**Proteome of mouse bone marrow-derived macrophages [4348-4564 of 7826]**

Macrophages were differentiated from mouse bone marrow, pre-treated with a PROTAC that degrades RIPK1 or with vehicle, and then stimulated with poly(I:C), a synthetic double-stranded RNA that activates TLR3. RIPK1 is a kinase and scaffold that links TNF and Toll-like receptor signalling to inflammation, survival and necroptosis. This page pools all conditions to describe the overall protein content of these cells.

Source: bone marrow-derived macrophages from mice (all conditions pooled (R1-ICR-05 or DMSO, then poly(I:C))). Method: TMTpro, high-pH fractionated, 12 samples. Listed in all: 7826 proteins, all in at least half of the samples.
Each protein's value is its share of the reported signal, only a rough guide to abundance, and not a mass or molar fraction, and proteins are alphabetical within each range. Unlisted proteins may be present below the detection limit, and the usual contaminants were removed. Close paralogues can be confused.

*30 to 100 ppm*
* Aatk (Serine/threonine-protein kinase LMTK1) [Q80YE4]
* Abcb4 (Phosphatidylcholine translocator ABCB4) [P21440]
* Abl1 (Tyrosine-protein kinase ABL1) [P00520]
* Abracl (Costars family protein ABRACL) [Q4KML4]
* Acyp1 (Acylphosphatase-1) [P56376]
* Adprs (ADP-ribosylhydrolase ARH3) [Q8CG72]
* Ak4 (Adenylate kinase 4, mitochondrial) [Q9WUR9]
* Alg11 (GDP-Man:Man(3)GlcNAc(2)-PP-Dol alpha-1,2-mannosyltransferase) [Q3TZM9]
* Amfr (E3 ubiquitin-protein ligase AMFR) [Q9R049]
* Arhgap24 (Rho GTPase-activating protein 24) [Q8C4V1]
* Arl8a (ADP-ribosylation factor-like protein 8A) [Q8VEH3]
* Armc1 (Armadillo repeat-containing protein 1) [Q9D7A8]
* Atg9a (Autophagy-related protein 9A) [Q68FE2]
* Atpaf2 (ATP synthase mitochondrial F1 complex assembly factor 2) [Q91YY4]
* Aurka (Aurora kinase A) [P97477]
* B4galt1 (Beta-1,4-galactosyltransferase 1) [P15535]
* Bet1 (BET1 homolog) [O35623]
* Bgn (Biglycan) [P28653]
* Bnip2 (BCL2/adenovirus E1B 19 kDa protein-interacting protein 2) [O54940]
* Bola1 (BolA-like protein 1) [Q9D8S9]
* Brd3 (Bromodomain-containing protein 3) [Q8K2F0]
* Bst1 (ADP-ribosyl cyclase/cyclic ADP-ribose hydrolase 2) [Q64277]
* C1d (Nuclear nucleic acid-binding protein C1D) [O35473]
* Camsap2 (Calmodulin-regulated spectrin-associated protein 2) [Q8C1B1]
* Card19 (Caspase recruitment domain-containing protein 19) [Q9D1I2]
* Ccdc127 (Coiled-coil domain-containing protein 127) [Q3TC33]
* Ccnb1 (G2/mitotic-specific cyclin-B1) [P24860]
* Cd200r1 (Cell surface glycoprotein CD200 receptor 1) [Q9ES57]
* Cd37 (Leukocyte antigen CD37) [Q61470]
* Cdkal1 (Threonylcarbamoyladenosine tRNA methylthiotransferase) [Q91WE6]
* Ceacam1 (Cell adhesion molecule CEACAM1) [P31809]
* Cenph (Centromere protein H) [Q9QYM8]
* Cep152 (Centrosomal protein of 152 kDa) [A2AUM9]
* Chtop (Chromatin target of PRMT1 protein) [Q9CY57]
* Cnot2 (CCR4-NOT transcription complex subunit 2) [Q8C5L3]
* Coasy (Bifunctional coenzyme A synthase) [Q9DBL7]
* Commd6 (COMM domain-containing protein 6) [Q3V4B5]
* Commd9 (COMM domain-containing protein 9) [Q8K2Q0]
* Cops7a (COP9 signalosome complex subunit 7a) [Q9CZ04]
* Coq9 (Ubiquinone biosynthesis protein COQ9, mitochondrial) [Q8K1Z0]
* Cox17 (Cytochrome c oxidase copper chaperone) [P56394]
* Ctu1 (Cytoplasmic tRNA 2-thiolation protein 1) [Q99J10]
* Dcp1a (mRNA-decapping enzyme 1A) [Q91YD3]
* Dhps (Deoxyhypusine synthase) [Q3TXU5]
* Dnaaf5 (Dynein axonemal assembly factor 5) [B9EJR8]
* Dnttip1 (Deoxynucleotidyltransferase terminal-interacting protein 1) [Q99LB0]
* Dph7 (Diphthine methyltransferase) [Q9CYU6]
* Dusp12 (Dual specificity protein phosphatase 12) [Q9D0T2]
* Dynll2 (Dynein light chain 2, cytoplasmic) [Q9D0M5]
* Dyrk1a (Dual specificity tyrosine-phosphorylation-regulated kinase 1A) [Q61214]
* Eif1ax (Eukaryotic translation initiation factor 1A, X-chromosomal) [Q8BMJ3]
* Emc3 (ER membrane protein complex subunit 3) [Q99KI3]
* Emilin1 (EMILIN-1) [Q99K41]
* Ensa (Alpha-endosulfine) [P60840]
* Entpd5 (Ectonucleoside triphosphate diphosphohydrolase 5) [Q9WUZ9]
* Eny2 (Transcription and mRNA export factor ENY2) [Q9JIX0]
* Eya3 (Protein phosphatase EYA3) [P97480]
* Fam114a1 (Protein Noxp20) [Q9D281]
* Fam3a (Protein FAM3A) [Q9D8T0]
* Fanci (Fanconi anemia group I protein homolog) [Q8K368]
* Fbxo3 (F-box only protein 3) [Q9DC63]
* Ferry3 (FERRY endosomal RAB5 effector complex subunit 3) [Q91YN0]
* Fmo5 (Flavin-containing monooxygenase 5) [P97872]
* Fntb (Protein farnesyltransferase subunit beta) [Q8K2I1]
* Gadd45gip1 (Large ribosomal subunit protein mL64) [Q9CR59]
* Glmp (Glycosylated lysosomal membrane protein) [Q9JHJ3]
* Gpaa1 (GPI-anchor transamidase component GPAA1) [Q9WTK3]
* Gtf3c2 (General transcription factor 3C polypeptide 2) [Q8BL74]
* Gtse1 (G2 and S phase-expressed protein 1) [Q8R080]
* Hdac3 (Histone deacetylase 3) [O88895]
* Hdhd3 (Haloacid dehalogenase-like hydrolase domain-containing protein 3) [Q9CYW4]
* Helz (Probable helicase with zinc finger domain) [Q6DFV5]
* Hira (Protein HIRA) [Q61666]
* Hps6 (BLOC-2 complex member HPS6) [Q8BLY7]
* Hsd17b7 (3-keto-steroid reductase/17-beta-hydroxysteroid dehydrogenase 7) [O88736]
* Hsd17b8 ((3R)-3-hydroxyacyl-CoA dehydrogenase) [P50171]
* Hus1 (Checkpoint protein HUS1) [Q8BQY8]
* Ing5 (Inhibitor of growth protein 5) [Q9D8Y8]
* Inpp5k (Inositol polyphosphate 5-phosphatase K) [Q8C5L6]
* Ints14 (Integrator complex subunit 14) [Q8R3P6]
* Jmjd6 (Bifunctional arginine demethylase and lysyl-hydroxylase JMJD6) [Q9ERI5]
* Kcnn4 (Intermediate conductance calcium-activated potassium channel protein 4) [O89109]
* Kctd10 (BTB/POZ domain-containing adapter for CUL3-mediated RhoA degradation protein 3) [Q922M3]
* Kdm4c (Lysine-specific demethylase 4C) [Q8VCD7]
* Klf13 (Krueppel-like factor 13) [Q9JJZ6]
* Klhl25 (Kelch-like protein 25) [Q8R2P1]
* Lancl1 (Glutathione S-transferase LANCL1) [O89112]
* Ldhb (L-lactate dehydrogenase B chain) [P16125]
* Ldlr (Low-density lipoprotein receptor) [P35951]
* Lin7c (Protein lin-7 homolog C) [O88952]
* Lrsam1 (E3 ubiquitin-protein ligase LRSAM1) [Q80ZI6]
* Lsm1 (U6 snRNA-associated Sm-like protein LSm1) [Q8VC85]
* Maco1 (Macoilin) [Q7TQE6]
* Macrod1 (ADP-ribose glycohydrolase MACROD1) [Q922B1]
* Mad2l1bp (MAD2L1-binding protein) [Q9DCX1]
* Map2k7 (Dual specificity mitogen-activated protein kinase kinase 7) [Q8CE90]
* Map3k3 (Mitogen-activated protein kinase kinase kinase 3) [Q61084]
* Mbd1 (Methyl-CpG-binding domain protein 1) [Q9Z2E2]
* Mboat7 (Membrane-bound acylglycerophosphatidylinositol O-acyltransferase MBOAT7) [Q8CHK3]
* Med14 (Mediator of RNA polymerase II transcription subunit 14) [A2ABV5]
* Med20 (Mediator of RNA polymerase II transcription subunit 20) [Q9R0X0]
* Mettl13 (eEF1A lysine and N-terminal methyltransferase) [Q91YR5]
* Mfsd5 (Molybdate-anion transporter) [Q921Y4]
* Mgat5 (Alpha-1,6-mannosylglycoprotein 6-beta-N-acetylglucosaminyltransferase A) [Q8R4G6]
* Micall1 (MICAL-like protein 1) [Q8BGT6]
* Mif4gd (MIF4G domain-containing protein) [Q3UBZ5]
* Mios (GATOR2 complex protein MIOS) [Q8VE19]
* Mkrn2 (E3 ubiquitin-protein ligase makorin-2) [Q9ERV1]
* Mlycd (Malonyl-CoA decarboxylase, mitochondrial) [Q99J39]
* Mmp9 (Matrix metalloproteinase-9) [P41245]
* Mpp7 (MAGUK p55 subfamily member 7) [Q8BVD5]
* Mrpl14 (Large ribosomal subunit protein uL14m) [Q9D1I6]
* Mrpl16 (Large ribosomal subunit protein uL16m) [Q99N93]
* Mrpl30 (Large ribosomal subunit protein uL30m) [Q9D7N6]
* Mrpl4 (Large ribosomal subunit protein uL4m) [Q9DCU6]
* Mrpl49 (Large ribosomal subunit protein mL49) [Q9CQ40]
* Mt2 (Metallothionein-2) [P02798]
* Mta3 (Metastasis-associated protein MTA3) [Q924K8]
* Myo10 (Unconventional myosin-X) [F8VQB6]
* Naa40 (N-alpha-acetyltransferase 40) [Q8VE10]
* Naaa (N-acylethanolamine-hydrolyzing acid amidase) [Q9D7V9]
* Nab1 (NGFI-A-binding protein 1) [Q61122]
* Ndrg2 (Protein NDRG2) [Q9QYG0]
* Ndufc2 (NADH dehydrogenase [ubiquinone] 1 subunit C2) [Q9CQ54]
* Nfic (Nuclear factor 1 C-type) [P70255]
* Nhp2 (H/ACA ribonucleoprotein complex subunit 2) [Q9CRB2]
* Nob1 (RNA-binding protein NOB1) [Q8BW10]
* Notch1 (Neurogenic locus notch homolog protein 1) [Q01705]
* Nrbf2 (Nuclear receptor-binding factor 2) [Q8VCQ3]
* Nsa2 (Ribosome biogenesis protein NSA2 homolog) [Q9CR47]
* Ntmt1 (N-terminal Xaa-Pro-Lys N-methyltransferase 1) [Q8R2U4]
* Nudt19 (Acyl-coenzyme A diphosphatase NUDT19) [P11930]
* Nudt2 (Bis(5'-nucleosyl)-tetraphosphatase [asymmetrical]) [P56380]
* Nutf2 (Nuclear transport factor 2) [P61971]
* Oard1 (ADP-ribose glycohydrolase OARD1) [Q8R5F3]
* Ogfod3 (2-oxoglutarate and iron-dependent oxygenase domain-containing protein 3) [Q9D136]
* Orc1 (Origin recognition complex subunit 1) [Q9Z1N2]
* Otud6b (Deubiquitinase OTUD6B) [Q8K2H2]
* Pakap (PALM2-AKAP2 fusion protein) [O54931]
* Pam16 (Mitochondrial import inner membrane translocase subunit TIM16) [Q9CQV1]
* Pcp4l1 (Purkinje cell protein 4-like protein 1) [Q6W8Q3]
* Pde4dip (Myomegalin) [Q80YT7]
* Pde8a (High affinity cAMP-specific and IBMX-insensitive 3',5'-cyclic phosphodiesterase 8A) [O88502]
* Pex11b (Peroxisomal membrane protein 11B) [Q9Z210]
* Pex6 (Peroxisomal ATPase PEX6) [Q99LC9]
* Phf11 (PHD finger protein 11) [A6H5X4]
* Phf2 (Lysine-specific demethylase PHF2) [Q9WTU0]
* Phf20l1 (PHD finger protein 20-like protein 1) [Q8CCJ9]
* Pi4k2b (Phosphatidylinositol 4-kinase type 2-beta) [Q8CBQ5]
* Pigx (GPI alpha-1,4-mannosyltransferase I, stabilizing subunit) [Q99LV7]
* Plscr3 (Phospholipid scramblase 3) [Q9JIZ9]
* Plxnd1 (Plexin-D1) [Q3UH93]
* Pmm1 (Phosphomannomutase 1) [O35621]
* Polr2j (DNA-directed RNA polymerase II subunit RPB11) [O08740]
* Pphln1 (Periphilin-1) [Q8K2H1]
* Ppp2ca (Serine/threonine-protein phosphatase 2A catalytic subunit alpha isoform) [P63330]
* Praf2 (PRA1 family protein 2) [Q9JIG8]
* Prkab1 (5'-AMP-activated protein kinase subunit beta-1) [Q9R078]
* Psmg1 (Proteasome assembly chaperone 1) [Q9JK23]
* Ptges2 (Prostaglandin E synthase 2) [Q8BWM0]
* Ptms (Parathymosin) [Q9D0J8]
* Ptpro (Receptor-type tyrosine-protein phosphatase O) [E9Q612]
* Pts (6-pyruvoyl tetrahydrobiopterin synthase) [Q9R1Z7]
* Q3U6N9 (UPF0488 protein C8orf33 homolog)
* Q80WR5 (UPF0688 protein C1orf174 homolog)
* Rab19 (Ras-related protein Rab-19) [P35294]
* Rbbp9 (Serine hydrolase RBBP9) [O88851]
* Rbm43 (RNA-binding protein 43) [Q99J64]
* Recql (ATP-dependent DNA helicase Q1) [Q9Z129]
* Retreg2 (Reticulophagy regulator 2) [Q6NS82]
* Rgs18 (Regulator of G-protein signaling 18) [Q99PG4]
* Rgs19 (Regulator of G-protein signaling 19) [Q9CX84]
* Rnaset2a (Ribonuclease T2-A) [C0HKG5]
* Rnf25 (E3 ubiquitin-protein ligase RNF25) [Q9QZR0]
* Rngtt (mRNA-capping enzyme) [O55236]
* Rprd1a (Regulation of nuclear pre-mRNA domain-containing protein 1A) [Q8VDS4]
* Rrp15 (RRP15-like protein) [Q9CYX7]
* Samsn1 (SAM domain-containing protein SAMSN-1) [P57725]
* Serpine1 (Plasminogen activator inhibitor 1) [P22777]
* Setd7 (Histone-lysine N-methyltransferase SETD7) [Q8VHL1]
* Siae (Sialate O-acetylesterase) [P70665]
* Slc25a45 (Solute carrier family 25 member 45) [Q8CFJ7]
* Slc7a8 (Large neutral amino acids transporter small subunit 2) [Q9QXW9]
* Snx14 (Sorting nexin-14) [Q8BHY8]
* Sparc (SPARC) [P07214]
* Srp9 (Signal recognition particle 9 kDa protein) [P49962]
* Stk38l (Serine/threonine-protein kinase 38-like) [Q7TSE6]
* Stx6 (Syntaxin-6) [Q9JKK1]
* Tamm41 (Phosphatidate cytidylyltransferase, mitochondrial) [Q3TUH1]
* Tapt1 (Transmembrane anterior posterior transformation protein 1) [Q4VBD2]
* Tbc1d25 (TBC1 domain family member 25) [A1A5B6]
* Tcp11l1 (T-complex protein 11-like protein 1) [Q8BTG3]
* Terf2ip (Telomeric repeat-binding factor 2-interacting protein 1) [Q91VL8]
* Thtpa (Thiamine-triphosphatase) [Q8JZL3]
* Timm23 (Mitochondrial import inner membrane translocase subunit Tim23) [Q9WTQ8]
* Timm9 (Mitochondrial import inner membrane translocase subunit Tim9) [Q9WV98]
* Timp3 (Metalloproteinase inhibitor 3) [P39876]
* Tmcc1 (Transmembrane and coiled-coil domains protein 1) [Q69ZZ6]
* Tmed1 (Transmembrane emp24 domain-containing protein 1) [Q3V009]
* Tmem168 (Transmembrane protein 168) [Q91VX9]
* Tnc (Tenascin) [Q80YX1]
* Trappc5 (Trafficking protein particle complex subunit 5) [Q9CQA1]
* Tsc22d4 (TSC22 domain family protein 4) [Q9EQN3]
* Ube2l6 (Ubiquitin/ISG15-conjugating enzyme E2 L6) [Q9QZU9]
* Ubtd1 (Ubiquitin domain-containing protein 1) [Q91WB7]
* Unc119b (Protein unc-119 homolog B) [Q8C4B4]
* Unk (RING finger protein unkempt homolog) [Q8BL48]
* Uri1 (Unconventional prefoldin RPB5 interactor) [Q3TLD5]
* Vrk3 (Serine/threonine-protein kinase VRK3) [Q8K3G5]
* Yju2 (Splicing factor YJU2) [Q9D6J3]
* Yrdc (Threonylcarbamoyl-AMP synthase) [Q3U5F4]
* Zcchc7 (Zinc finger CCHC domain-containing protein 7) [B1AX39]
* Zdhhc6 (Palmitoyltransferase ZDHHC6) [Q9CPV7]
* Zfand6 (AN1-type zinc finger protein 6) [Q9DCH6]
* Zmym2 (Zinc finger MYM-type protein 2) [Q9CU65]
* Zmynd11 (Zinc finger MYND domain-containing protein 11) [Q8R5C8]
* Znf318 (Zinc finger protein 318) [Q99PP2]